Once-weekly prednisone versus vehicle: quadriceps metabolites in male DBA/2J-mdx mice

Male mdx mice on the DBA/2J background, a dystrophin-deficient model of Duchenne muscular dystrophy, were given prednisone (1 mg/kg) by injection once a week for four weeks, or vehicle. Intermittent glucocorticoid dosing has been proposed as a way to keep the anti-inflammatory benefit of steroids while limiting the side effects of daily intake. Quadriceps were taken 48 hours after the last injection for polar metabolite profiling.

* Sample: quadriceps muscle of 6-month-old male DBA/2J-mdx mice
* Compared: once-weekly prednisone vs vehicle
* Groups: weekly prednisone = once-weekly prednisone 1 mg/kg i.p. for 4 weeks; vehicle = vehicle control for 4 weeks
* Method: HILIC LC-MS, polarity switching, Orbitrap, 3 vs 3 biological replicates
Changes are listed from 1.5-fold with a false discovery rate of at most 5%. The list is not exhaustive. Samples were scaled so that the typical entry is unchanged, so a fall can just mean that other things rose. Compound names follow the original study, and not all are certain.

Of 142 compounds compared, 7 were higher and 12 lower in “weekly prednisone” than in “vehicle”.

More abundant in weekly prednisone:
* AMP [4.3×, 3/3 agree, q=0.006]
* N-Acetylaspartylglutamic acid [3.7×, 3/3 agree, q=0.007]
* Oxaloacetic acid [2.9×, 3/3 agree, q=0.04]
* NAD+ [2.6×, 3/3 agree, q=0.02]
* Pyruvic acid [2.3×, 3/3 agree, q=0.02]
* ATP [2.3×, 3/3 agree, q=0.04]
* Histamine [1.7×, 3/3 agree, q=0.02]

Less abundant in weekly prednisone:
* Glucose 6-phosphate [10×, 3/3 agree, q=0.006]
* Fructose 1-phosphate [8.9×, 3/3 agree, q=0.006]
* Glucosamine 1-phosphate [7.2×, 2/2 agree, q=0.006]
* Cysteine [6.7×, 3/3 agree, q=0.03]
* Fructose 6-phosphate [5.7×, 3/3 agree, q=0.005]
* Glyceraldehyde 3-phosphate [5.3×, 3/3 agree, q=0.05]
* AICAR [4.4×, 3/3 agree, q=0.03]
* Glucosamine 6-phosphate [3.8×, 2/2 agree, q=0.03]
* Fructose 1,6-bisphosphate [3.6×, 3/3 agree, q=0.01]
* Glycerol 3-phosphate [2.8×, 3/3 agree, q=0.01]
* Sedoheptulose 7-phosphate [2.6×, 3/3 agree, q=0.01]
* 5-Aminolevulinic acid [1.9×, 3/3 agree, q=0.03]

Glycolytic and hexosamine-pathway sugar phosphates fall several-fold, while NAD+, ATP, AMP, pyruvate and oxaloacetate rise, pointing to a shift in muscle energy metabolism. Sugar phosphates and adenine nucleotides change within minutes after tissue removal, so part of this pattern could reflect handling rather than treatment.